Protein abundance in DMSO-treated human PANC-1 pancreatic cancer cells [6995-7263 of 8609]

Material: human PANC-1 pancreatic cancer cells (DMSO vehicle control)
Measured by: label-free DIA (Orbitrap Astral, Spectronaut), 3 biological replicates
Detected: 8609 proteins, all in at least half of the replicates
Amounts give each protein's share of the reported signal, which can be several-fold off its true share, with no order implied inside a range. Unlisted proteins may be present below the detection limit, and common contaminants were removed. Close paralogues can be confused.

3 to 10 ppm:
{"gene_name": "ABCB6", "accession": "Q9NP58", "name": "ATP-binding cassette sub-family B member 6"}
{"gene_name": "ABCC10", "accession": "Q5T3U5", "name": "ATP-binding cassette sub-family C member 10"}
{"gene_name": "ABCG2", "accession": "Q9UNQ0", "name": "Broad substrate specificity ATP-binding cassette transporter ABCG2"}
{"gene_name": "ABL1", "accession": "P00519", "name": "Tyrosine-protein kinase ABL1"}
{"gene_name": "ABRAXAS1", "accession": "Q6UWZ7", "name": "BRCA1-A complex subunit Abraxas 1"}
{"gene_name": "ACAD10", "accession": "Q6JQN1", "name": "Acyl-CoA dehydrogenase family member 10"}
{"gene_name": "ACD", "accession": "Q96AP0", "name": "Adrenocortical dysplasia protein homolog"}
{"gene_name": "ADCK5", "accession": "Q3MIX3", "name": "Uncharacterized aarF domain-containing protein kinase 5"}
{"gene_name": "ADGRL2", "accession": "O95490", "name": "Adhesion G protein-coupled receptor L2"}
{"gene_name": "ADSS1", "accession": "Q8N142", "name": "Adenylosuccinate synthetase isozyme 1"}
{"gene_name": "AEBP2", "accession": "Q6ZN18", "name": "Zinc finger protein AEBP2"}
{"gene_name": "AGPAT4", "accession": "Q9NRZ5", "name": "1-acyl-sn-glycerol-3-phosphate acyltransferase delta"}
{"gene_name": "AGTPBP1", "accession": "Q9UPW5", "name": "Cytosolic carboxypeptidase 1"}
{"gene_name": "AIF1L", "accession": "Q9BQI0", "name": "Allograft inflammatory factor 1-like"}
{"gene_name": "AMACR", "accession": "Q9UHK6", "name": "Alpha-methylacyl-CoA racemase"}
{"gene_name": "APOBEC3C", "accession": "Q9NRW3", "name": "DNA dC->dU-editing enzyme APOBEC-3C"}
{"gene_name": "ARHGAP31", "accession": "Q2M1Z3", "name": "Rho GTPase-activating protein 31"}
{"gene_name": "ARID3A", "accession": "Q99856", "name": "AT-rich interactive domain-containing protein 3A"}
{"gene_name": "ARV1", "accession": "Q9H2C2", "name": "Protein ARV1"}
{"gene_name": "ASB7", "accession": "Q9H672", "name": "Ankyrin repeat and SOCS box protein 7"}
{"gene_name": "ATAD2B", "accession": "Q9ULI0", "name": "ATPase family AAA domain-containing protein 2B"}
{"gene_name": "ATF7IP2", "accession": "Q5U623", "name": "Activating transcription factor 7-interacting protein 2"}
{"gene_name": "ATL1", "accession": "Q8WXF7", "name": "Atlastin-1"}
{"gene_name": "ATP1A3", "accession": "P13637", "name": "Sodium/potassium-transporting ATPase subunit alpha-3"}
{"gene_name": "ATXN1L", "accession": "P0C7T5", "name": "Ataxin-1-like"}
{"gene_name": "BAG4", "accession": "O95429", "name": "BAG family molecular chaperone regulator 4"}
{"gene_name": "BCAS3", "accession": "Q9H6U6", "name": "BCAS3 microtubule associated cell migration factor"}
{"gene_name": "BCL7A", "accession": "Q4VC05", "name": "B-cell CLL/lymphoma 7 protein family member A"}
{"gene_name": "BET1", "accession": "O15155", "name": "BET1 homolog"}
{"gene_name": "BRMS1L", "accession": "Q5PSV4", "name": "Breast cancer metastasis-suppressor 1-like protein"}
{"gene_name": "BTBD2", "accession": "Q9BX70", "name": "BTB/POZ domain-containing protein 2"}
{"gene_name": "CAB39L", "accession": "Q9H9S4", "name": "Calcium-binding protein 39-like"}
{"gene_name": "CACNG8", "accession": "Q8WXS5", "name": "Voltage-dependent calcium channel gamma-8 subunit"}
{"gene_name": "CAMKMT", "accession": "Q7Z624", "name": "Calmodulin-lysine N-methyltransferase"}
{"gene_name": "CAMLG", "accession": "P49069", "name": "Guided entry of tail-anchored proteins factor CAMLG"}
{"gene_name": "CCND1", "accession": "P24385", "name": "G1/S-specific cyclin-D1"}
{"gene_name": "CCNE1", "accession": "P24864", "name": "G1/S-specific cyclin-E1"}
{"gene_name": "CDIN1", "accession": "Q9Y2V0", "name": "CDAN1-interacting nuclease 1"}
{"gene_name": "CDR2L", "accession": "Q86X02", "name": "Cerebellar degeneration-related protein 2-like"}
{"gene_name": "CENPL", "accession": "Q8N0S6", "name": "Centromere protein L"}
{"gene_name": "CEP44", "accession": "Q9C0F1", "name": "Centrosomal protein of 44 kDa"}
{"gene_name": "CEP78", "accession": "Q5JTW2", "name": "Centrosomal protein of 78 kDa"}
{"gene_name": "CHD9", "accession": "Q3L8U1", "name": "Chromodomain-helicase-DNA-binding protein 9"}
{"gene_name": "CHMP4C", "accession": "Q96CF2", "name": "Charged multivesicular body protein 4c"}
{"gene_name": "CHPT1", "accession": "Q8WUD6", "name": "Cholinephosphotransferase 1"}
{"gene_name": "CHST12", "accession": "Q9NRB3", "name": "Carbohydrate sulfotransferase 12"}
{"gene_name": "CITED4", "accession": "Q96RK1", "name": "Cbp/p300-interacting transactivator 4"}
{"gene_name": "CIZ1", "accession": "Q9ULV3", "name": "Cip1-interacting zinc finger protein"}
{"gene_name": "CKMT1A", "accession": "P12532", "name": "Creatine kinase U-type, mitochondrial"}
{"gene_name": "CLK1", "accession": "P49759", "name": "Dual specificity protein kinase CLK1"}
{"gene_name": "CNNM2", "accession": "Q9H8M5", "name": "Metal transporter CNNM2"}
{"gene_name": "COL3A1", "accession": "P02461", "name": "Collagen alpha-1(III) chain"}
{"gene_name": "COL6A2", "accession": "P12110", "name": "Collagen alpha-2(VI) chain"}
{"gene_name": "COP1", "accession": "Q8NHY2", "name": "E3 ubiquitin-protein ligase COP1"}
{"gene_name": "CPLX1", "accession": "O14810", "name": "Complexin-1"}
{"gene_name": "CPS1", "accession": "P31327", "name": "Carbamoyl-phosphate synthase [ammonia], mitochondrial"}
{"gene_name": "CTSV", "accession": "O60911", "name": "Cathepsin L2"}
{"gene_name": "DALRD3", "accession": "Q5D0E6", "name": "DALR anticodon-binding domain-containing protein 3"}
{"gene_name": "DGAT1", "accession": "O75907", "name": "Diacylglycerol O-acyltransferase 1"}
{"gene_name": "DGKA", "accession": "P23743", "name": "Diacylglycerol kinase alpha"}
{"gene_name": "DGKQ", "accession": "P52824", "name": "Diacylglycerol kinase theta"}
{"gene_name": "DKK3", "accession": "Q9UBP4", "name": "Dickkopf-related protein 3"}
{"gene_name": "DLL3", "accession": "Q9NYJ7", "name": "Delta-like protein 3"}
{"gene_name": "DMXL2", "accession": "Q8TDJ6", "name": "DmX-like protein 2"}
{"gene_name": "DNAJC30", "accession": "Q96LL9", "name": "DnaJ homolog subfamily C member 30, mitochondrial"}
{"gene_name": "DNASE1L1", "accession": "P49184", "name": "Deoxyribonuclease-1-like 1"}
{"gene_name": "DTX3", "accession": "Q8N9I9", "name": "Probable E3 ubiquitin-protein ligase DTX3"}
{"gene_name": "DUSP9", "accession": "Q99956", "name": "Dual specificity protein phosphatase 9"}
{"gene_name": "E4F1", "accession": "Q66K89", "name": "Transcription factor E4F1"}
{"gene_name": "EFCAB7", "accession": "A8K855", "name": "EF-hand calcium-binding domain-containing protein 7"}
{"gene_name": "EID1", "accession": "Q9Y6B2", "name": "EP300-interacting inhibitor of differentiation 1"}
{"gene_name": "ELL2", "accession": "O00472", "name": "RNA polymerase II elongation factor ELL2"}
{"gene_name": "ERG28", "accession": "Q9UKR5", "name": "Ergosterol biosynthetic protein 28 homolog"}
{"gene_name": "ERN1", "accession": "O75460", "name": "Serine/threonine-protein kinase/endoribonuclease IRE1"}
{"gene_name": "ETV3", "accession": "P41162", "name": "ETS translocation variant 3"}
{"gene_name": "FAM13B", "accession": "Q9NYF5", "name": "Protein FAM13B"}
{"gene_name": "FAM219A", "accession": "Q8IW50", "name": "Protein FAM219A"}
{"gene_name": "FAM241A", "accession": "Q8N8J7", "name": "Uncharacterized protein FAM241A"}
{"gene_name": "FARP1", "accession": "Q9Y4F1", "name": "FERM, ARHGEF and pleckstrin domain-containing protein 1"}
{"gene_name": "FARP2", "accession": "O94887", "name": "FERM, ARHGEF and pleckstrin domain-containing protein 2"}
{"gene_name": "FASTKD3", "accession": "Q14CZ7", "name": "FAST kinase domain-containing protein 3, mitochondrial"}
{"gene_name": "FBXL6", "accession": "Q8N531", "name": "F-box/LRR-repeat protein 6"}
{"gene_name": "FDX2", "accession": "Q6P4F2", "name": "Ferredoxin-2, mitochondrial"}
{"gene_name": "FER", "accession": "P16591", "name": "Tyrosine-protein kinase Fer"}
{"gene_name": "FGFRL1", "accession": "Q8N441", "name": "Fibroblast growth factor receptor-like 1"}
{"gene_name": "FNIP1", "accession": "Q8TF40", "name": "Folliculin-interacting protein 1"}
{"gene_name": "FRMD4A", "accession": "Q9P2Q2", "name": "FERM domain-containing protein 4A"}
{"gene_name": "FSD1", "accession": "Q9BTV5", "name": "Fibronectin type III and SPRY domain-containing protein 1"}
{"gene_name": "FUNDC1", "accession": "Q8IVP5", "name": "FUN14 domain-containing protein 1"}
{"gene_name": "FZD6", "accession": "O60353", "name": "Frizzled-6"}
{"gene_name": "GARRE1", "accession": "O15063", "name": "Granule associated Rac and RHOG effector protein 1"}
{"gene_name": "GGT7", "accession": "Q9UJ14", "name": "Glutathione hydrolase 7"}
{"gene_name": "GLB1L2", "accession": "Q8IW92", "name": "Beta-galactosidase-1-like protein 2"}
{"gene_name": "GNB5", "accession": "O14775", "name": "Guanine nucleotide-binding protein subunit beta-5"}
{"gene_name": "GNPTAB", "accession": "Q3T906", "name": "N-acetylglucosamine-1-phosphotransferase subunits alpha/beta"}
{"gene_name": "GPSM2", "accession": "P81274", "name": "G-protein-signaling modulator 2"}
{"gene_name": "GSTM4", "accession": "Q03013", "name": "Glutathione S-transferase Mu 4"}
{"gene_name": "GTF3A", "accession": "Q92664", "name": "Transcription factor IIIA"}
{"gene_name": "HHIPL2", "accession": "Q6UWX4", "name": "HHIP-like protein 2"}
{"gene_name": "HOMER2", "accession": "Q9NSB8", "name": "Homer protein homolog 2"}
{"gene_name": "HOXB5", "accession": "P09067", "name": "Homeobox protein Hox-B5"}
{"gene_name": "HOXC12", "accession": "P31275", "name": "Homeobox protein Hox-C12"}
{"gene_name": "HOXC9", "accession": "P31274", "name": "Homeobox protein Hox-C9"}
{"gene_name": "HYLS1", "accession": "Q96M11", "name": "Centriolar and ciliogenesis-associated protein HYLS1"}
{"gene_name": "IDUA", "accession": "P35475", "name": "Alpha-L-iduronidase"}
{"gene_name": "IFT20", "accession": "Q8IY31", "name": "Intraflagellar transport protein 20 homolog"}
{"gene_name": "IFT43", "accession": "Q96FT9", "name": "Intraflagellar transport protein 43 homolog"}
{"gene_name": "IFT57", "accession": "Q9NWB7", "name": "Intraflagellar transport protein 57 homolog"}
{"gene_name": "IFT81", "accession": "Q8WYA0", "name": "Intraflagellar transport protein 81 homolog"}
{"gene_name": "IPP", "accession": "Q9Y573", "name": "Actin-binding protein IPP"}
{"gene_name": "IRF2", "accession": "P14316", "name": "Interferon regulatory factor 2"}
{"gene_name": "IRF7", "accession": "Q92985", "name": "Interferon regulatory factor 7"}
{"gene_name": "ITM2B", "accession": "Q9Y287", "name": "Integral membrane protein 2B"}
{"gene_name": "KANSL3", "accession": "Q9P2N6", "name": "KAT8 regulatory NSL complex subunit 3"}
{"gene_name": "KAT2A", "accession": "Q92830", "name": "Histone acetyltransferase KAT2A"}
{"gene_name": "KAT5", "accession": "Q92993", "name": "Histone acetyltransferase KAT5"}
{"gene_name": "KATNB1", "accession": "Q9BVA0", "name": "Katanin p80 WD40 repeat-containing subunit B1"}
{"gene_name": "KCTD20", "accession": "Q7Z5Y7", "name": "BTB/POZ domain-containing protein KCTD20"}
{"gene_name": "KHNYN", "accession": "O15037", "name": "Protein KHNYN"}
{"gene_name": "KIAA1549L", "accession": "Q6ZVL6", "name": "UPF0606 protein KIAA1549L"}
{"gene_name": "KLHDC10", "accession": "Q6PID8", "name": "Kelch domain-containing protein 10"}
{"gene_name": "KLHL11", "accession": "Q9NVR0", "name": "Kelch-like protein 11"}
{"gene_name": "KLHL36", "accession": "Q8N4N3", "name": "Kelch-like protein 36"}
{"gene_name": "LIFR", "accession": "P42702", "name": "Leukemia inhibitory factor receptor"}
{"gene_name": "LMBRD2", "accession": "Q68DH5", "name": "G-protein coupled receptor-associated protein LMBRD2"}
{"gene_name": "LMO7", "accession": "Q8WWI1", "name": "LIM domain only protein 7"}
{"gene_name": "LMTK2", "accession": "Q8IWU2", "name": "Serine/threonine-protein kinase LMTK2"}
{"gene_name": "LRRC8E", "accession": "Q6NSJ5", "name": "Volume-regulated anion channel subunit LRRC8E"}
{"gene_name": "MAD2L2", "accession": "Q9UI95", "name": "Mitotic spindle assembly checkpoint protein MAD2B"}
{"gene_name": "MAP3K6", "accession": "O95382", "name": "Mitogen-activated protein kinase kinase kinase 6"}
{"gene_name": "MAP4K2", "accession": "Q12851", "name": "Mitogen-activated protein kinase kinase kinase kinase 2"}
{"gene_name": "MAPK9", "accession": "P45984", "name": "Mitogen-activated protein kinase 9"}
{"gene_name": "MBD1", "accession": "Q9UIS9", "name": "Methyl-CpG-binding domain protein 1"}
{"gene_name": "MBNL2", "accession": "Q5VZF2", "name": "Muscleblind-like protein 2"}
{"gene_name": "MGST1", "accession": "P10620", "name": "Microsomal glutathione S-transferase 1"}
{"gene_name": "MLF1", "accession": "P58340", "name": "Myeloid leukemia factor 1"}
{"gene_name": "MLLT10", "accession": "P55197", "name": "Protein AF-10"}
{"gene_name": "MOB3A", "accession": "Q96BX8", "name": "MOB kinase activator 3A"}
{"gene_name": "MON1A", "accession": "Q86VX9", "name": "Vacuolar fusion protein MON1 homolog A"}
{"gene_name": "MPV17L2", "accession": "Q567V2", "name": "Mpv17-like protein 2"}
{"gene_name": "MSANTD2", "accession": "Q6P1R3", "name": "Myb/SANT-like DNA-binding domain-containing protein 2"}
{"gene_name": "MTERF1", "accession": "Q99551", "name": "Transcription termination factor 1, mitochondrial"}
{"gene_name": "MTFR2", "accession": "Q6P444", "name": "Mitochondrial fission regulator 2"}
{"gene_name": "MTMR3", "accession": "Q13615", "name": "Phosphatidylinositol-3,5-bisphosphate 3-phosphatase MTMR3"}
{"gene_name": "MTRFR", "accession": "Q9H3J6", "name": "Mitochondrial translation release factor in rescue"}
{"gene_name": "MUS81", "accession": "Q96NY9", "name": "Structure-specific endonuclease subunit MUS81"}
{"gene_name": "MYO19", "accession": "Q96H55", "name": "Unconventional myosin-XIX"}
{"gene_name": "NCOA2", "accession": "Q15596", "name": "Nuclear receptor coactivator 2"}
{"gene_name": "NEK1", "accession": "Q96PY6", "name": "Serine/threonine-protein kinase Nek1"}
{"gene_name": "NEK4", "accession": "P51957", "name": "Serine/threonine-protein kinase Nek4"}
{"gene_name": "NEK6", "accession": "Q9HC98", "name": "Serine/threonine-protein kinase Nek6"}
{"gene_name": "NKIRAS2", "accession": "Q9NYR9", "name": "NF-kappa-B inhibitor-interacting Ras-like protein 2"}
{"gene_name": "NUAK1", "accession": "O60285", "name": "NUAK family SNF1-like kinase 1"}
{"gene_name": "NUS1", "accession": "Q96E22", "name": "Dehydrodolichyl diphosphate synthase complex subunit NUS1"}
{"gene_name": "NXT1", "accession": "Q9UKK6", "name": "NTF2-related export protein 1"}
{"gene_name": "OBSCN", "accession": "Q5VST9", "name": "Obscurin"}
{"gene_name": "OSBPL5", "accession": "Q9H0X9", "name": "Oxysterol-binding protein-related protein 5"}
{"gene_name": "OSBPL6", "accession": "Q9BZF3", "name": "Oxysterol-binding protein-related protein 6"}
{"gene_name": "PAQR7", "accession": "Q86WK9", "name": "Membrane progestin receptor alpha"}
{"gene_name": "PARP16", "accession": "Q8N5Y8", "name": "Protein mono-ADP-ribosyltransferase PARP16"}
{"gene_name": "PCDHB2", "accession": "Q9Y5E7", "name": "Protocadherin beta-2"}
{"gene_name": "PDK2", "accession": "Q15119", "name": "[Pyruvate dehydrogenase (acetyl-transferring)] kinase isozyme 2, mitochondrial"}
{"gene_name": "PEX7", "accession": "O00628", "name": "Peroxisomal targeting signal 2 receptor"}
{"gene_name": "PGPEP1", "accession": "Q9NXJ5", "name": "Pyroglutamyl-peptidase 1"}
{"gene_name": "PHF1", "accession": "O43189", "name": "PHD finger protein 1"}
{"gene_name": "PHF21A", "accession": "Q96BD5", "name": "PHD finger protein 21A"}
{"gene_name": "PIAS2", "accession": "O75928", "name": "E3 SUMO-protein ligase PIAS2"}
{"gene_name": "PIGG", "accession": "Q5H8A4", "name": "GPI ethanolamine phosphate transferase 2, catalytic subunit"}
{"gene_name": "PIK3CD", "accession": "O00329", "name": "Phosphatidylinositol 4,5-bisphosphate 3-kinase catalytic subunit delta isoform"}
{"gene_name": "PIK3R3", "accession": "Q92569", "name": "Phosphatidylinositol 3-kinase regulatory subunit gamma"}
{"gene_name": "PJA1", "accession": "Q8NG27", "name": "E3 ubiquitin-protein ligase Praja-1"}
{"gene_name": "PKNOX1", "accession": "P55347", "name": "Homeobox protein PKNOX1"}
{"gene_name": "PLEK2", "accession": "Q9NYT0", "name": "Pleckstrin-2"}
{"gene_name": "PLPP2", "accession": "O43688", "name": "Phospholipid phosphatase 2"}
{"gene_name": "POC5", "accession": "Q8NA72", "name": "Centrosomal protein POC5"}
{"gene_name": "POLM", "accession": "Q9NP87", "name": "DNA-directed DNA/RNA polymerase mu"}
{"gene_name": "POMT2", "accession": "Q9UKY4", "name": "Protein O-mannosyl-transferase 2"}
{"gene_name": "PRDM2", "accession": "Q13029", "name": "PR domain zinc finger protein 2"}
{"gene_name": "PRIMPOL", "accession": "Q96LW4", "name": "DNA-directed primase/polymerase protein"}
{"gene_name": "PRR12", "accession": "Q9ULL5", "name": "Proline-rich protein 12"}
{"gene_name": "PTP4A1", "accession": "Q93096", "name": "Protein tyrosine phosphatase type IVA 1"}
{"gene_name": "PTPN18", "accession": "Q99952", "name": "Tyrosine-protein phosphatase non-receptor type 18"}
{"gene_name": "Q1RMK2", "accession": "Q1RMK2", "name": "(Bos taurus) IGHM protein"}
{"gene_name": "RAB3IL1", "accession": "Q8TBN0", "name": "Guanine nucleotide exchange factor for Rab-3A"}
{"gene_name": "RAB3IP", "accession": "Q96QF0", "name": "Rab-3A-interacting protein"}
{"gene_name": "RANBP6", "accession": "O60518", "name": "Ran-binding protein 6"}
{"gene_name": "RDH10", "accession": "Q8IZV5", "name": "Retinol dehydrogenase 10"}
{"gene_name": "REEP4", "accession": "Q9H6H4", "name": "Receptor expression-enhancing protein 4"}
{"gene_name": "RHBDD3", "accession": "Q9Y3P4", "name": "Rhomboid domain-containing protein 3"}
{"gene_name": "RMND1", "accession": "Q9NWS8", "name": "Required for meiotic nuclear division protein 1 homolog"}
{"gene_name": "RNF141", "accession": "Q8WVD5", "name": "RING finger protein 141"}
{"gene_name": "RNF149", "accession": "Q8NC42", "name": "E3 ubiquitin-protein ligase RNF149"}
{"gene_name": "RNF167", "accession": "Q9H6Y7", "name": "E3 ubiquitin-protein ligase RNF167"}
{"gene_name": "RNF187", "accession": "Q5TA31", "name": "E3 ubiquitin-protein ligase RNF187"}
{"gene_name": "RNPC3", "accession": "Q96LT9", "name": "RNA-binding region-containing protein 3"}
{"gene_name": "RPGR", "accession": "Q92834", "name": "X-linked retinitis pigmentosa GTPase regulator"}
{"gene_name": "S100A1", "accession": "P23297", "name": "Protein S100-A1"}
{"gene_name": "SAMD9", "accession": "Q5K651", "name": "Sterile alpha motif domain-containing protein 9"}
{"gene_name": "SDHD", "accession": "O14521", "name": "Succinate dehydrogenase [ubiquinone] cytochrome b small subunit, mitochondrial"}
{"gene_name": "SELENOT", "accession": "P62341", "name": "Thioredoxin reductase-like selenoprotein T"}
{"gene_name": "SEPSECS", "accession": "Q9HD40", "name": "O-phosphoseryl-tRNA(Sec) selenium transferase"}
{"gene_name": "SETD1B", "accession": "Q9UPS6", "name": "Histone-lysine N-methyltransferase SETD1B"}
{"gene_name": "SGMS1", "accession": "Q86VZ5", "name": "Phosphatidylcholine:ceramide cholinephosphotransferase 1"}
{"gene_name": "SHKBP1", "accession": "Q8TBC3", "name": "SH3KBP1-binding protein 1"}
{"gene_name": "SHQ1", "accession": "Q6PI26", "name": "Protein SHQ1 homolog"}
{"gene_name": "SHROOM1", "accession": "Q2M3G4", "name": "Protein Shroom1"}
{"gene_name": "SIGIRR", "accession": "Q6IA17", "name": "Single Ig IL-1-related receptor"}
{"gene_name": "SLC25A25", "accession": "Q6KCM7", "name": "Mitochondrial adenyl nucleotide antiporter SLC25A25"}
{"gene_name": "SLC25A40", "accession": "Q8TBP6", "name": "Mitochondrial glutathione transporter SLC25A40"}
{"gene_name": "SLC25A46", "accession": "Q96AG3", "name": "Mitochondrial outer membrane protein SLC25A46"}
{"gene_name": "SLC66A2", "accession": "Q8N2U9", "name": "Solute carrier family 66 member 2"}
{"gene_name": "SLF1", "accession": "Q9BQI6", "name": "SMC5-SMC6 complex localization factor protein 1"}
{"gene_name": "SNRNP35", "accession": "Q16560", "name": "U11/U12 small nuclear ribonucleoprotein 35 kDa protein"}
{"gene_name": "SP2", "accession": "Q02086", "name": "Transcription factor Sp2"}
{"gene_name": "SRD5A3", "accession": "Q9H8P0", "name": "Polyprenal reductase"}
{"gene_name": "SSBP3", "accession": "Q9BWW4", "name": "Single-stranded DNA-binding protein 3"}
{"gene_name": "STARD10", "accession": "Q9Y365", "name": "START domain-containing protein 10"}
{"gene_name": "STEAP1", "accession": "Q9UHE8", "name": "STEAP1 protein"}
{"gene_name": "STK11IP", "accession": "Q8N1F8", "name": "Serine/threonine-protein kinase 11-interacting protein"}
{"gene_name": "STK35", "accession": "Q8TDR2", "name": "Serine/threonine-protein kinase 35"}
{"gene_name": "STX17", "accession": "P56962", "name": "Syntaxin-17"}
{"gene_name": "SUPT20H", "accession": "Q8NEM7", "name": "Transcription factor SPT20 homolog"}
{"gene_name": "TANGO6", "accession": "Q9C0B7", "name": "Transport and Golgi organization protein 6 homolog"}
{"gene_name": "TBX2", "accession": "Q13207", "name": "T-box transcription factor TBX2"}
{"gene_name": "TEPSIN", "accession": "Q96N21", "name": "AP-4 complex accessory subunit Tepsin"}
{"gene_name": "TMEM104", "accession": "Q8NE00", "name": "Transmembrane protein 104"}
{"gene_name": "TMEM179B", "accession": "Q7Z7N9", "name": "Transmembrane protein 179B"}
{"gene_name": "TMEM39A", "accession": "Q9NV64", "name": "Transmembrane protein 39A"}
{"gene_name": "TMEM39B", "accession": "Q9GZU3", "name": "Transmembrane protein 39B"}
{"gene_name": "TMEM63A", "accession": "O94886", "name": "Mechanosensitive cation channel TMEM63A"}
{"gene_name": "TNFRSF1A", "accession": "P19438", "name": "Tumor necrosis factor receptor superfamily member 1A"}
{"gene_name": "TNRC18", "accession": "O15417", "name": "Trinucleotide repeat-containing gene 18 protein"}
{"gene_name": "TOP1MT", "accession": "Q969P6", "name": "DNA topoisomerase I, mitochondrial"}
{"gene_name": "TOPORS", "accession": "Q9NS56", "name": "E3 ubiquitin-protein ligase Topors"}
{"gene_name": "TPST1", "accession": "O60507", "name": "Protein-tyrosine sulfotransferase 1"}
{"gene_name": "TRIM13", "accession": "O60858", "name": "E3 ubiquitin-protein ligase TRIM13"}
{"gene_name": "TRIM6", "accession": "Q9C030", "name": "Tripartite motif-containing protein 6"}
{"gene_name": "TRPC4AP", "accession": "Q8TEL6", "name": "Short transient receptor potential channel 4-associated protein"}
{"gene_name": "TTC33", "accession": "Q6PID6", "name": "Tetratricopeptide repeat protein 33"}
{"gene_name": "TTF1", "accession": "Q15361", "name": "Transcription termination factor 1"}
{"gene_name": "TUBD1", "accession": "Q9UJT1", "name": "Tubulin delta chain"}
{"gene_name": "TXNL4B", "accession": "Q9NX01", "name": "Thioredoxin-like protein 4B"}
{"gene_name": "UBE3D", "accession": "Q7Z6J8", "name": "E3 ubiquitin-protein ligase E3D"}
{"gene_name": "UBXN2B", "accession": "Q14CS0", "name": "UBX domain-containing protein 2B"}
{"gene_name": "UGCG", "accession": "Q16739", "name": "Ceramide glucosyltransferase"}
{"gene_name": "USP30", "accession": "Q70CQ3", "name": "Ubiquitin carboxyl-terminal hydrolase 30"}
{"gene_name": "USP37", "accession": "Q86T82", "name": "Ubiquitin carboxyl-terminal hydrolase 37"}
{"gene_name": "VCF1", "accession": "Q969W3", "name": "Protein VCF1"}
{"gene_name": "VPS13D", "accession": "Q5THJ4", "name": "Intermembrane lipid transfer protein VPS13D"}
{"gene_name": "WDR19", "accession": "Q8NEZ3", "name": "WD repeat-containing protein 19"}
{"gene_name": "WSB2", "accession": "Q9NYS7", "name": "WD repeat and SOCS box-containing protein 2"}
{"gene_name": "WWC1", "accession": "Q8IX03", "name": "Protein KIBRA"}
{"gene_name": "WWP2", "accession": "O00308", "name": "NEDD4-like E3 ubiquitin-protein ligase WWP2"}
{"gene_name": "YAF2", "accession": "Q8IY57", "name": "YY1-associated factor 2"}
{"gene_name": "YY1AP1", "accession": "Q9H869", "name": "YY1-associated protein 1"}
{"gene_name": "ZBTB21", "accession": "Q9ULJ3", "name": "Zinc finger and BTB domain-containing protein 21"}
{"gene_name": "ZDHHC18", "accession": "Q9NUE0", "name": "Palmitoyltransferase ZDHHC18"}
{"gene_name": "ZFP36", "accession": "P26651", "name": "mRNA decay activator protein ZFP36"}
{"gene_name": "ZIC2", "accession": "O95409", "name": "Zinc finger protein ZIC 2"}
{"gene_name": "ZNF131", "accession": "P52739", "name": "Zinc finger protein 131"}
{"gene_name": "ZNF22", "accession": "P17026", "name": "Zinc finger protein 22"}
{"gene_name": "ZNF239", "accession": "Q16600", "name": "Zinc finger protein 239"}
{"gene_name": "ZNF407", "accession": "Q9C0G0", "name": "Zinc finger protein 407"}
{"gene_name": "ZNF414", "accession": "Q96IQ9", "name": "Zinc finger protein 414"}
{"gene_name": "ZNF462", "accession": "Q96JM2", "name": "Zinc finger protein 462"}
{"gene_name": "ZNF532", "accession": "Q9HCE3", "name": "Zinc finger protein 532"}
{"gene_name": "ZNF566", "accession": "Q969W8", "name": "Zinc finger protein 566"}
{"gene_name": "ZNF692", "accession": "Q9BU19", "name": "Zinc finger protein 692"}
{"gene_name": "ZNF717", "accession": "Q9BY31", "name": "Zinc finger protein 717"}